Mutant GFP-ELOF1 versus GFP-alone pull-downs from chromatin of UV-C irradiated human cells [1-142 of 284]

ELOF1 binds RNA polymerase II (RNAPII) and helps position the CRL4-CSA ubiquitin ligase to ubiquitylate RNAPII at lysine K1268 after transcription-blocking DNA damage, such as UV-induced lesions. Cultured human cells expressing a mutated GFP-ELOF1 engineered by the study, or GFP alone, were irradiated with 20 J/m2 UV-C and harvested one hour later. Chromatin-enriched fractions were solubilised with nuclease and captured on GFP-binding beads.

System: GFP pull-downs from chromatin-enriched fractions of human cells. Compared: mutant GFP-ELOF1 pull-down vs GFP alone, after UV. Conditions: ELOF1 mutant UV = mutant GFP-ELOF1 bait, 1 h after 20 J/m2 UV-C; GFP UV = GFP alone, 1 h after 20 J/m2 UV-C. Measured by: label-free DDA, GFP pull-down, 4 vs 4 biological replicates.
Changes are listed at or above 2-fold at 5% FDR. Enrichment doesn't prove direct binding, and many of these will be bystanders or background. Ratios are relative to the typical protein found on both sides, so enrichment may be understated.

Of 602 proteins compared, 284 were enriched.

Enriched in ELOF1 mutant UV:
H1-0 – Histone H1.0 [320-fold]
UBTF – Nucleolar transcription factor 1 [100-fold]
MRPS31 – Small ribosomal subunit protein mS31 [91-fold]
BMS1 – Ribosome biogenesis protein BMS1 homolog [89-fold]
SRSF1 – Serine/arginine-rich splicing factor 1 [88-fold]
RPL26 – Large ribosomal subunit protein uL24 [83-fold]
RPL23A – Large ribosomal subunit protein uL23 [80-fold]
NAT10 – RNA cytidine acetyltransferase [79-fold]
RPL35 – Large ribosomal subunit protein uL29 [60-fold]
RSL1D1 – Ribosomal L1 domain-containing protein 1 [60-fold]
RPS24 – Small ribosomal subunit protein eS24 [52-fold]
RPS13 – Small ribosomal subunit protein uS15 [52-fold]
PES1 – Pescadillo homolog [50-fold]
RPL32 – Large ribosomal subunit protein eL32 [50-fold]
RPL24 – Large ribosomal subunit protein eL24 [50-fold]
EIF4A3 – Eukaryotic initiation factor 4A-III [49-fold]
POLR2A – DNA-directed RNA polymerase II subunit RPB1 [47-fold]
TEX10 – Testis-expressed protein 10 [46-fold]
RPL21 – Large ribosomal subunit protein eL21 [46-fold]
WDR12 – Ribosome biogenesis protein WDR12 [45-fold]
RPS15A – Small ribosomal subunit protein uS8 [43-fold]
PELP1 – Proline-, glutamic acid- and leucine-rich protein 1 [42-fold]
BRIX1 – Ribosome biogenesis protein BRX1 homolog [40-fold]
RPL22 – Large ribosomal subunit protein eL22 [39-fold]
RPL10A – Large ribosomal subunit protein uL1 [37-fold]
H1-4/H1-3 – Histone H1.4 [34-fold]
RPL36 – Large ribosomal subunit protein eL36 [34-fold]
EBNA1BP2 – Probable rRNA-processing protein EBP2 [31-fold]
RPL14 – Large ribosomal subunit protein eL14 [31-fold]
POLR2B – DNA-directed RNA polymerase II subunit RPB2 [31-fold]
MAGOHB – Protein mago nashi homolog 2 [31-fold]
PNN – Pinin [30-fold]
RPS6 – Small ribosomal subunit protein eS6 [30-fold]
MRPS27 – Small ribosomal subunit protein mS27 [29-fold]
RPLP0 – Large ribosomal subunit protein uL10 [29-fold]
RPL4 – Large ribosomal subunit protein uL4 [28-fold]
RPL12 – Large ribosomal subunit protein uL11 [27-fold]
RPL17 – Large ribosomal subunit protein uL22 [27-fold]
RPS8 – Small ribosomal subunit protein eS8 [27-fold]
RPL37A – Large ribosomal subunit protein eL43 [27-fold]
RPL27 – Large ribosomal subunit protein eL27 [27-fold]
WDR36 – WD repeat-containing protein 36 [26-fold]
RPL19 – Large ribosomal subunit protein eL19 [26-fold]
RPL7A – Large ribosomal subunit protein eL8 [26-fold]
RPL18A – Large ribosomal subunit protein eL20 [25-fold]
RPLP2 – Large ribosomal subunit protein P2 [25-fold]
RPL5 – Large ribosomal subunit protein uL18 [25-fold]
TRA2A – Transformer-2 protein homolog alpha [25-fold]
FTSJ3 – pre-rRNA 2'-O-ribose RNA methyltransferase FTSJ3 [25-fold]
RPSA – Small ribosomal subunit protein uS2 [24-fold]
HEATR1 – HEAT repeat-containing protein 1 [24-fold]
RPL10 – Large ribosomal subunit protein uL16 [23-fold]
RPS9 – Small ribosomal subunit protein uS4 [23-fold]
RPS26/RPS26P11 – Small ribosomal subunit protein eS26 [23-fold]
PTCD3 – Small ribosomal subunit protein mS39 [23-fold]
RPL13A – Large ribosomal subunit protein uL13 [23-fold]
ACIN1 – Apoptotic chromatin condensation inducer in the nucleus [22-fold]
SRSF9 – Serine/arginine-rich splicing factor 9 [22-fold]
RPS14 – Small ribosomal subunit protein uS11 [22-fold]
RPL27A – Large ribosomal subunit protein uL15 [21-fold]
RNPS1 – RNA-binding protein with serine-rich domain 1 [21-fold]
YTHDC1 – YTH domain-containing protein 1 [21-fold]
DAP3 – Small ribosomal subunit protein mS29 [20-fold]
BAZ1B – Tyrosine-protein kinase BAZ1B [20-fold]
RPL3 – Large ribosomal subunit protein uL3 [19-fold]
NOL9 – Polynucleotide 5'-hydroxyl-kinase NOL9 [19-fold]
RPL18 – Large ribosomal subunit protein eL18 [19-fold]
SAP18 – Histone deacetylase complex subunit SAP18 [19-fold]
RPS3 – Small ribosomal subunit protein uS3 [19-fold]
RPL34 – Large ribosomal subunit protein eL34 [19-fold]
RPL8 – Large ribosomal subunit protein uL2 [18-fold]

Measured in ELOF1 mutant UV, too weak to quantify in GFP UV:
H2AC21 – Histone H2A type 2-B [4/4 replicates]
RPL31 – Large ribosomal subunit protein eL31 [4/4 replicates]
FAU – Ubiquitin-like FUBI-ribosomal protein eS30 fusion protein [4/4 replicates]
BOP1 – Ribosome biogenesis protein BOP1 [4/4 replicates]
BANF1 – Barrier-to-autointegration factor [4/4 replicates]
NOL10 – Nucleolar protein 10 [4/4 replicates]
RPL39P5/RPL39 – Putative ribosomal protein eL39-like 5 [4/4 replicates]
INCENP – Inner centromere protein [4/4 replicates]
NGDN – Neuroguidin [4/4 replicates]
RPL26L1 – Ribosomal protein uL24-like [4/4 replicates]
SUPT16H – FACT complex subunit SPT16 [4/4 replicates]
H1-10 – Histone H1.10 [4/4 replicates]
DNTTIP2 – Deoxynucleotidyltransferase terminal-interacting protein 2 [4/4 replicates]
RPS7 – Small ribosomal subunit protein eS7 [4/4 replicates]
AATF – Protein AATF [4/4 replicates]
RPL7L1 – Ribosomal protein uL30-like [4/4 replicates]
PHIP – PH-interacting protein [4/4 replicates]
CHD1 – Chromodomain-helicase-DNA-binding protein 1 [4/4 replicates]
WDR3 – WD repeat-containing protein 3 [4/4 replicates]
SRSF5 – Serine/arginine-rich splicing factor 5 [4/4 replicates]
BYSL – Bystin [4/4 replicates]
MRPS18B – Small ribosomal subunit protein mS40 [4/4 replicates]
CBX1 – Chromobox protein homolog 1 [4/4 replicates]
WDR46 – WD repeat-containing protein 46 [4/4 replicates]
PWP2 – Periodic tryptophan protein 2 homolog [4/4 replicates]
UTP15 – U3 small nucleolar RNA-associated protein 15 homolog [4/4 replicates]
UTP4 – U3 small nucleolar RNA-associated protein 4 homolog [4/4 replicates]
NOP2 – 28S rRNA (cytosine(4447)-C(5))-methyltransferase [4/4 replicates]
KAT7 – Histone acetyltransferase KAT7 [4/4 replicates]
NOP14 – Nucleolar protein 14 [4/4 replicates]
LLPH – Protein LLP homolog [4/4 replicates]
SUPT6H – Transcription elongation factor SPT6 [4/4 replicates]
UTP20 – Small subunit processome component 20 homolog [4/4 replicates]
DCAF13 – DDB1- and CUL4-associated factor 13 [4/4 replicates]
H1-1 – Histone H1.1 [4/4 replicates]
C11orf98 – Uncharacterized protein C11orf98 [4/4 replicates]
NOC4L – Nucleolar complex protein 4 homolog [4/4 replicates]
TSPYL2 – Testis-specific Y-encoded-like protein 2 [4/4 replicates]
IMP4 – U3 small nucleolar ribonucleoprotein protein IMP4 [4/4 replicates]
WDR55 – WD repeat-containing protein 55 [4/4 replicates]
PARP2 – Poly [ADP-ribose] polymerase 2 [4/4 replicates]
WDR75 – WD repeat-containing protein 75 [4/4 replicates]
CENPB – Major centromere autoantigen B [4/4 replicates]
EMG1 – Ribosomal RNA small subunit methyltransferase NEP1 [4/4 replicates]
IMP3 – U3 small nucleolar ribonucleoprotein protein IMP3 [4/4 replicates]
UTP6 – U3 small nucleolar RNA-associated protein 6 homolog [4/4 replicates]
MRPS10 – Small ribosomal subunit protein uS10m [4/4 replicates]
PAF1 – RNA polymerase II-associated factor 1 homolog [4/4 replicates]
MRPS21 – Small ribosomal subunit protein bS21m [4/4 replicates]
GNL3 – Guanine nucleotide-binding protein-like 3 [4/4 replicates]
LEO1 – RNA polymerase-associated protein LEO1 [4/4 replicates]
NIFK – MKI67 FHA domain-interacting nucleolar phosphoprotein [4/4 replicates]
SENP3 – Sentrin-specific protease 3 [4/4 replicates]
HP1BP3 – Heterochromatin protein 1-binding protein 3 [4/4 replicates]
NOL7 – U3 small nucleolar RNA-associated protein NOL7 [4/4 replicates]
MRPS11 – Small ribosomal subunit protein uS11m [4/4 replicates]
CHLSN – Protein cholesin [4/4 replicates]
SNRPD2 – Small nuclear ribonucleoprotein Sm D2 [4/4 replicates]
POLR2C – DNA-directed RNA polymerase II subunit RPB3 [4/4 replicates]
NKTR – NK-tumor recognition protein [4/4 replicates]
TTN – Titin [4/4 replicates]
NOP16 – Nucleolar protein 16 [4/4 replicates]
SNRNP70 – U1 small nuclear ribonucleoprotein 70 kDa [4/4 replicates]
POLR2H – DNA-directed RNA polymerases I, II, and III subunit RPABC3 [4/4 replicates]
ING4 – Inhibitor of growth protein 4 [4/4 replicates]
DKC1 – H/ACA ribonucleoprotein complex subunit DKC1 [4/4 replicates]
SPEN – Msx2-interacting protein [4/4 replicates]
POLR2G – DNA-directed RNA polymerase II subunit RPB7 [4/4 replicates]
BRPF1 – Peregrin [4/4 replicates]
TOP2B – DNA topoisomerase 2-beta [4/4 replicates]
MEAF6 – Chromatin modification-related protein MEAF6 [4/4 replicates]

The mutant still co-purifies RPB1 (POLR2A) and, more weakly, RPABC1, along with FACT (SPT16), the linker histone H1.0 and the nucleolar factor UBTF. Ribosomal proteins and rRNA-processing factors make up most of the enriched list. This probably reflects nonspecific co-purification via RNA rather than specific interactions.